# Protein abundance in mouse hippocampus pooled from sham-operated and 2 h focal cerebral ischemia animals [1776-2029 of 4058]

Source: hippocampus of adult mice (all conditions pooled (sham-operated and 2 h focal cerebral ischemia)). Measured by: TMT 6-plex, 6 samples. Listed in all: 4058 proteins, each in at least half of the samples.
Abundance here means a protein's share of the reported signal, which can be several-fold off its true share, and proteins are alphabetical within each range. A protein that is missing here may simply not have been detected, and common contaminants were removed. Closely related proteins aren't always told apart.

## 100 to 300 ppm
Gene	Protein id	Description
Acaa1a/Acaa1b	Q921H8	3-ketoacyl-CoA thiolase A, peroxisomal
Acin1	Q9JIX8	Apoptotic chromatin condensation inducer in the nucleus
Adgrb1	Q3UHD1	Adhesion G protein-coupled receptor B1
Akr1e2	Q9DCT1	1,5-anhydro-D-fructose reductase
Akt1	P31750	RAC-alpha serine/threonine-protein kinase
Ankrd17	Q99NH0	Ankyrin repeat domain-containing protein 17
Api5	O35841	Apoptosis inhibitor 5
Arhgap5	P97393	Rho GTPase-activating protein 5
Bag5	Q8CI32	BAG family molecular chaperone regulator 5
Bcs1l	Q9CZP5	Mitochondrial chaperone BCS1
C1qa	P98086	Complement C1q subcomponent subunit A
Cacna1a	P97445	Voltage-dependent P/Q-type calcium channel subunit alpha-1A
Calcoco1	Q8CGU1	Calcium-binding and coiled-coil domain-containing protein 1
Camsap2	Q8C1B1	Calmodulin-regulated spectrin-associated protein 2
Carmil2	Q3V3V9	Capping protein, Arp2/3 and myosin-I linker protein 2
Cd34	Q64314	Hematopoietic progenitor cell antigen CD34
Cetn2	Q9R1K9	Centrin-2
Chm	Q9QXG2	Rab proteins geranylgeranyltransferase component A 1
Clec2l	P0C7M9	C-type lectin domain family 2 member L
Clic4	Q9QYB1	Chloride intracellular channel protein 4
Cnot1	Q6ZQ08	CCR4-NOT transcription complex subunit 1
Cnpy2	Q9QXT0	Protein canopy homolog 2
Cnr1	P47746	Cannabinoid receptor 1
Col1a2	Q01149	Collagen alpha-2(I) chain
Copg1	Q9QZE5	Coatomer subunit gamma-1
Cpm	Q80V42	Carboxypeptidase M
Cyth2	P63034	Cytohesin-2
Dock3	Q8CIQ7	Dedicator of cytokinesis protein 3
Ech1	O35459	Delta(3,5)-Delta(2,4)-dienoyl-CoA isomerase, mitochondrial
Eif3d	O70194	Eukaryotic translation initiation factor 3 subunit D
Eif4g2	Q62448	Eukaryotic translation initiation factor 4 gamma 2
Enpp6	Q8BGN3	Glycerophosphocholine cholinephosphodiesterase ENPP6
Etf1	Q8BWY3	Eukaryotic peptide chain release factor subunit 1
Exoc1	Q8R3S6	Exocyst complex component 1
Exoc6b	A6H5Z3	Exocyst complex component 6B
Fbl	P35550	rRNA 2'-O-methyltransferase fibrillarin
Gabrb1	P50571	Gamma-aminobutyric acid receptor subunit beta-1
Gjc3	Q921C1	Gap junction gamma-3 protein
Gldc	Q91W43	Glycine dehydrogenase (decarboxylating), mitochondrial
Gnai3	Q9DC51	Guanine nucleotide-binding protein G(i) subunit alpha-3
Gorasp2	Q99JX3	Golgi reassembly-stacking protein 2
Guk1	Q64520	Guanylate kinase
H2az2/H2az1/H2aj/…	Q3THW5	Histone H2A.V
Habp4	Q9JKS5	Intracellular hyaluronan-binding protein 4
Hcfc1	Q61191	Host cell factor 1
Hdhd2	Q3UGR5	Haloacid dehalogenase-like hydrolase domain-containing protein 2
Hint3	Q9CPS6	Adenosine 5'-monophosphoramidase HINT3
Hnrnpul1	Q8VDM6	Heterogeneous nuclear ribonucleoprotein U-like protein 1
Homer3	Q99JP6	Homer protein homolog 3
Hsdl2	Q2TPA8	Hydroxysteroid dehydrogenase-like protein 2
Idi1	P58044	Isopentenyl-diphosphate Delta-isomerase 1
Kctd4	Q9D7X1	BTB/POZ domain-containing protein KCTD4
Kif3a	P28741	Kinesin-like protein KIF3A
Kit	P05532	Mast/stem cell growth factor receptor Kit
Kpna3	O35344	Importin subunit alpha-4
Lin7b	O88951	Protein lin-7 homolog B
Luc7l3	Q5SUF2	Luc7-like protein 3
Lzic	Q8K3C3	Protein LZIC
Map7	O88735	Ensconsin
Mapk8	Q91Y86	Mitogen-activated protein kinase 8
Mapre1	Q61166	Microtubule-associated protein RP/EB family member 1
Mark4	Q8CIP4	MAP/microtubule affinity-regulating kinase 4
Mccc1	Q99MR8	Methylcrotonoyl-CoA carboxylase subunit alpha, mitochondrial
Mccc2	Q3ULD5	Methylcrotonoyl-CoA carboxylase beta chain, mitochondrial
Mesd	Q9ERE7	LRP chaperone MESD
Mpc2	Q9D023	Mitochondrial pyruvate carrier 2
Mri1	Q9CQT1	Methylthioribose-1-phosphate isomerase
Mrpl12	Q9DB15	Large ribosomal subunit protein bL12m
Mycbp2	Q7TPH6	E3 ubiquitin-protein ligase MYCBP2
Naa50	Q6PGB6	N-alpha-acetyltransferase 50
Naxe	Q8K4Z3	NAD(P)H-hydrate epimerase
Nfu1	Q9QZ23	NFU1 iron-sulfur cluster scaffold homolog, mitochondrial
Nudt21	Q9CQF3	Cleavage and polyadenylation specificity factor subunit 5
Nudt3	Q9JI46	Diphosphoinositol polyphosphate phosphohydrolase 1
Nwd2	Q6P5U7	NACHT and WD repeat domain-containing protein 2
Pde4a	O89084	3',5'-cyclic-AMP phosphodiesterase 4A
Pdgfrb	P05622	Platelet-derived growth factor receptor beta
Pdp1	Q3UV70	[Pyruvate dehydrogenase [acetyl-transferring]]-phosphatase 1, mitochondrial
Pgm3	Q9CYR6	Phosphoacetylglucosamine mutase
Phactr1	Q2M3X8	Phosphatase and actin regulator 1
Pik3c2a	Q61194	Phosphatidylinositol 4-phosphate 3-kinase C2 domain-containing subunit alpha
Plch2	A2AP18	1-phosphatidylinositol 4,5-bisphosphate phosphodiesterase eta-2
Pmpcb	Q9CXT8	Mitochondrial-processing peptidase subunit beta
Ppp1r2	Q9DCL8	Protein phosphatase inhibitor 2
Prex1	Q69ZK0	Phosphatidylinositol 3,4,5-trisphosphate-dependent Rac exchanger 1 protein
Prmt8	Q6PAK3	Protein arginine N-methyltransferase 8
Prorsd1	Q9D820	Prolyl-tRNA synthetase associated domain-containing protein 1
Prpf19	Q99KP6	Pre-mRNA-processing factor 19
Psd	Q5DTT2	PH and SEC7 domain-containing protein 1
Psmd7	P26516	26S proteasome non-ATPase regulatory subunit 7
Ptgds	O09114	Prostaglandin-H2 D-isomerase
Puf60	Q3UEB3	Poly(U)-binding-splicing factor PUF60
Pycr3	Q9DCC4	Pyrroline-5-carboxylate reductase 3
Rabgef1	Q9JM13	Rab5 GDP/GTP exchange factor
Rabl6	Q5U3K5	Rab-like protein 6
Rnf214	Q8BFU3	RING finger protein 214
RO60	O08848	RNA-binding protein Ro60
Rpl28	P41105	Large ribosomal subunit protein eL28
Rplp2	P99027	Large ribosomal subunit protein P2
Rps17	P63276	Small ribosomal subunit protein eS17
Rps8	P62242	Small ribosomal subunit protein eS8
Sarm1	Q6PDS3	NAD(+) hydrolase SARM1
Sf3a1	Q8K4Z5	Splicing factor 3A subunit 1
Sgtb	Q8VD33	Small glutamine-rich tetratricopeptide repeat-containing protein beta
Sipa1l3	G3X9J0	Signal-induced proliferation-associated 1-like protein 3
Smarca2	Q6DIC0	SWI/SNF-related matrix-associated actin-dependent regulator of chromatin subfamily A member 2
Smarcc2	Q6PDG5	SWI/SNF complex subunit SMARCC2
Smu1	Q3UKJ7	WD40 repeat-containing protein SMU1
Snap29	Q9ERB0	Synaptosomal-associated protein 29
Snrnp70	Q62376	U1 small nuclear ribonucleoprotein 70 kDa
Spart	Q8R1X6	Spartin
Srp68	Q8BMA6	Signal recognition particle subunit SRP68
Srr	Q9QZX7	Serine racemase
Srrt	Q99MR6	Serrate RNA effector molecule homolog
Srsf7	Q8BL97	Serine/arginine-rich splicing factor 7
Synm	Q70IV5	Synemin
Tanc2	A2A690	Protein TANC2
Tbca	P48428	Tubulin-specific chaperone A
Tial1/Tia1	P70318	Nucleolysin TIAR
Tjp2	Q9Z0U1	Tight junction protein 2
Tmx2	Q9D710	Thioredoxin-related transmembrane protein 2
Tom1	O88746	Target of Myb1 membrane trafficking protein
Tomm22	Q9CPQ3	Mitochondrial import receptor subunit TOM22 homolog
Tra2b	P62996	Transformer-2 protein homolog beta
Traf3	Q60803	TNF receptor-associated factor 3
Trim32	Q8CH72	E3 ubiquitin-protein ligase TRIM32
Trim9	Q8C7M3	E3 ubiquitin-protein ligase TRIM9
Tst	P52196	Thiosulfate sulfurtransferase
Ttc1	Q91Z38	Tetratricopeptide repeat protein 1
Ttc39c	Q8VE09	Tetratricopeptide repeat protein 39C
Ttn	A2ASS6	Titin
U2af1/U2af1l4	Q9D883	Splicing factor U2AF 35 kDa subunit
Ube2l3	P68037	Ubiquitin-conjugating enzyme E2 L3
Ubqln1	Q8R317	Ubiquilin-1
Uqcr10	Q8R1I1	Cytochrome b-c1 complex subunit 9
Vps33b	P59016	Vacuolar protein sorting-associated protein 33B
Vps45	P97390	Vacuolar protein sorting-associated protein 45
Wasf3	Q8VHI6	Actin-binding protein WASF3
Wdr44	Q6NVE8	WD repeat-containing protein 44
Zc2hc1a	Q8BJH1	Zinc finger C2HC domain-containing protein 1A

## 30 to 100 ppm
Gene	Accession	Name
Aamdc	Q8R0P4	Mth938 domain-containing protein
Abhd6	Q8R2Y0	Monoacylglycerol lipase ABHD6
Ablim1	Q8K4G5	Actin-binding LIM protein 1
Acaca	Q5SWU9	Acetyl-CoA carboxylase 1
Acss1	Q99NB1	Acetyl-coenzyme A synthetase 2-like, mitochondrial
Aimp2	Q8R010	Aminoacyl tRNA synthase complex-interacting multifunctional protein 2
Alyref	O08583	THO complex subunit 4
Ap3s1	Q9DCR2	AP-3 complex subunit sigma-1
Arfgef2	A2A5R2	Brefeldin A-inhibited guanine nucleotide-exchange protein 2
Arhgap26	Q6ZQ82	Rho GTPase-activating protein 26
Arl3	Q9WUL7	ADP-ribosylation factor-like protein 3
Atg7	Q9D906	Ubiquitin-like modifier-activating enzyme ATG7
Blvra	Q9CY64	Biliverdin reductase A
Blvrb	Q923D2	Flavin reductase (NADPH)
Cars1	Q9ER72	Cysteine--tRNA ligase, cytoplasmic
Ccsap	Q8QZT2	Centriole, cilia and spindle-associated protein
Cdh2	P15116	Cadherin-2
Cds2	Q99L43	Phosphatidate cytidylyltransferase 2
Chmp1b1/Chmp1b2	Q99LU0	Charged multivesicular body protein 1B1
Chmp3	Q9CQ10	Charged multivesicular body protein 3
Chn1	Q91V57	N-chimaerin
Chp1	P61022	Calcineurin B homologous protein 1
Cnpy3	Q9DAU1	Protein canopy homolog 3
Crtc1	Q68ED7	CREB-regulated transcription coactivator 1
Cul4a	Q3TCH7	Cullin-4A
Ddost	O54734	Dolichyl-diphosphooligosaccharide--protein glycosyltransferase 48 kDa subunit
Ddx19a	Q61655	ATP-dependent RNA helicase DDX19A
Dlgap2	Q8BJ42	Disks large-associated protein 2
Dmd	P11531	Dystrophin
Dnaja3	Q99M87	DnaJ homolog subfamily A member 3, mitochondrial
Dnajb7/Dnajb6	Q9QYI8	DnaJ homolog subfamily B member 7
Dusp3	Q9D7X3	Dual specificity protein phosphatase 3
Echdc1	Q9D9V3	Ethylmalonyl-CoA decarboxylase
Eif1/Eif1b	P48024	Eukaryotic translation initiation factor 1
Endod1	Q8C522	Endonuclease domain-containing 1 protein
Eps15	P42567	Epidermal growth factor receptor substrate 15
Eri3	Q8C460	ERI1 exoribonuclease 3
Fah	P35505	Fumarylacetoacetase
Fam98b	Q80VD1	Protein FAM98B
Fhip1b	Q3U2I3	FHF complex subunit HOOK-interacting protein 1B
Fkbp3	Q62446	Peptidyl-prolyl cis-trans isomerase FKBP3
Fundc2	Q9D6K8	FUN14 domain-containing protein 2
Get3	O54984	ATPase GET3
Gga3	Q8BMI3	ADP-ribosylation factor-binding protein GGA3
Ggps1	Q9WTN0	Geranylgeranyl pyrophosphate synthase
Grcc10	O35127	Protein C10
Hcn1	O88704	Potassium/sodium hyperpolarization-activated cyclic nucleotide-gated channel 1
Hebp1	Q9R257	Heme-binding protein 1
Hint2	Q9D0S9	Adenosine 5'-monophosphoramidase HINT2
Hmgcl	P38060	Hydroxymethylglutaryl-CoA lyase, mitochondrial
Hp1bp3	Q3TEA8	Heterochromatin protein 1-binding protein 3
Hsbp1	Q9CQZ1	Heat shock factor-binding protein 1
Ipo9	Q91YE6	Importin-9
Itgav	P43406	Integrin alpha-V
Kcnj10	Q9JM63	ATP-sensitive inward rectifier potassium channel 10
Kras	P32883	GTPase KRas
Lxn	P70202	Latexin
Mical3	Q8CJ19	[F-actin]-monooxygenase MICAL3
Mpc1	P63030	Mitochondrial pyruvate carrier 1
Mt3	P28184	Metallothionein-3
Mtmr2	Q9Z2D1	Phosphatidylinositol-3,5-bisphosphate 3-phosphatase MTMR2
Mtnd4	P03911	NADH-ubiquinone oxidoreductase chain 4
Mtx1	P47802	Metaxin-1
Ncln	Q8VCM8	BOS complex subunit NCLN
Ndrg1	Q62433	Protein NDRG1
Ndufv3	Q8BK30	NADH dehydrogenase [ubiquinone] flavoprotein 3, mitochondrial
Nherf2	Q9JHL1	Na(+)/H(+) exchange regulatory cofactor NHE-RF2
Nploc4	P60670	Nuclear protein localization protein 4 homolog
Pam	P97467	Peptidyl-glycine alpha-amidating monooxygenase
Parva	Q9EPC1	Alpha-parvin
Pdcd6	P12815	Programmed cell death protein 6
Pdxdc1	Q99K01	Pyridoxal-dependent decarboxylase domain-containing protein 1
Pin1	Q9QUR7	Peptidyl-prolyl cis-trans isomerase NIMA-interacting 1
Pld3	O35405	5'-3' exonuclease PLD3
Ppp1cb	P62141	Serine/threonine-protein phosphatase PP1-beta catalytic subunit
Ppp1r12b	Q8BG95	Protein phosphatase 1 regulatory subunit 12B
Prkaca	P05132	cAMP-dependent protein kinase catalytic subunit alpha
Prmt5	Q8CIG8	Protein arginine N-methyltransferase 5
Psmd8	Q9CX56	26S proteasome non-ATPase regulatory subunit 8
Q91V76	Q91V76	Ester hydrolase C11orf54 homolog
Rbm39	Q8VH51	RNA-binding protein 39
Rdh14	Q9ERI6	Retinol dehydrogenase 14
Rmdn3	Q3UJU9	Regulator of microtubule dynamics protein 3
Rpl29	P47915	Large ribosomal subunit protein eL29
Rpl34	Q9D1R9	Large ribosomal subunit protein eL34
Rps15a	P62245	Small ribosomal subunit protein uS8
Rps5	P97461	Small ribosomal subunit protein uS7
Scn1b	P97952	Sodium channel regulatory subunit beta-1
Sec13	Q9D1M0	Protein SEC13 homolog
Serpinb1a	Q9D154	Leukocyte elastase inhibitor A
Slc20a2	Q80UP8	Sodium-dependent phosphate transporter 2
Slc27a4	Q91VE0	Long-chain fatty acid transport protein 4
Smap	Q9R0P4	Small acidic protein
Snx27	Q3UHD6	Sorting nexin-27
Sorcs2	Q9EPR5	VPS10 domain-containing receptor SorCS2
Speg	Q62407	Striated muscle-specific serine/threonine-protein kinase
Srp54	P14576	Signal recognition particle subunit SRP54
Strn3	Q9ERG2	Striatin-3
Stt3a	P46978	Dolichyl-diphosphooligosaccharide--protein glycosyltransferase subunit STT3A
Stum	Q0VBF8	Protein stum homolog
Sugp2	Q8CH09	SURP and G-patch domain-containing protein 2
Tanc1	Q0VGY8	Protein TANC1
Tex2	Q6ZPJ0	Testis-expressed protein 2
Timm29	Q8BGX2	Mitochondrial import inner membrane translocase subunit Tim29
Timm8b	P62077	Mitochondrial import inner membrane translocase subunit Tim8 B
Tollip	Q9QZ06	Toll-interacting protein
Trappc14	Q3UTZ3	Trafficking protein particle complex subunit 14
Tsn	Q62348	Translin
Tsr2	Q8C8T8	Pre-rRNA-processing protein TSR2 homolog
Vamp1	Q62442	Vesicle-associated membrane protein 1
Vipas39	Q8BGQ1	Spermatogenesis-defective protein 39 homolog
Wbp2	P97765	WW domain-binding protein 2
Zfr	O88532	Zinc finger RNA-binding protein
Zyx	Q62523	Zyxin